ycf3, Photosystem I assembly protein Ycf3 in Oryza sativa [P12203]

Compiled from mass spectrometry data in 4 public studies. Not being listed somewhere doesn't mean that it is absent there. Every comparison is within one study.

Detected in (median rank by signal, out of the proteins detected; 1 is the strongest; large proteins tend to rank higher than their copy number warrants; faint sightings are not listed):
  leaf — #2600 of 6800 (2 studies, 1700 to 3500)
  seedling — #2600 of 4200 (1 study)
  shoot — #2800 of 4300 (1 study)
  shoot (Oryza sativa with Rhizoctonia solani) — #2800 of 4300 (1 study)